Title: CD58 immunoprecipitation versus IgG control from a human patient-derived melanoma cell line

CD58 (LFA-3) is a cell-surface adhesion molecule on cancer cells that engages CD2 on T cells and helps activate them. Here CD58 was immunoprecipitated from a patient-derived melanoma cell line lysed in digitonin, a mild detergent that preserves membrane protein complexes, and compared with pull-downs using a non-specific IgG. CMTM6 is a membrane protein already known to stabilise the immune checkpoint ligand PD-L1 at the cell surface.

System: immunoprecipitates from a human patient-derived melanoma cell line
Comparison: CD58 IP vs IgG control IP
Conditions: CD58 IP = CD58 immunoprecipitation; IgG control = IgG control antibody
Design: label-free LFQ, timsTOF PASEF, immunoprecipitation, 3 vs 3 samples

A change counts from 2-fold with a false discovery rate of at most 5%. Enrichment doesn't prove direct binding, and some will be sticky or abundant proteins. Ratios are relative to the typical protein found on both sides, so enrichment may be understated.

Of 62 proteins compared, 5 were enriched.

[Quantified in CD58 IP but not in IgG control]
Mitotic spindle assembly checkpoint protein MAD1 (MAD1L1) [Q9Y6D9]: 3/3 replicates; CKLF-like MARVEL transmembrane domain-containing protein 6 (CMTM6) [Q9NX76]: 3/3 replicates; Lymphocyte function-associated antigen 3 (CD58) [P19256]: 3/3 replicates; Myosin regulatory light chain 12B (MYL12B/MYL12A) [O14950]: 3/3 replicates; Myosin-10 (MYH10) [P35580]: 3/3 replicates.

The bait CD58 and the tetraspanning membrane protein CMTM6 were detected only in the CD58 pull-downs, in line with CMTM6 being a CD58 partner that shields it from lysosomal degradation. The spindle checkpoint protein MAD1L1 and non-muscle myosin components (MYH10, MYL12A/B) also appeared only with CD58. Myosins are frequent background binders in immunoprecipitations, and presence in the pull-down does not show direct binding.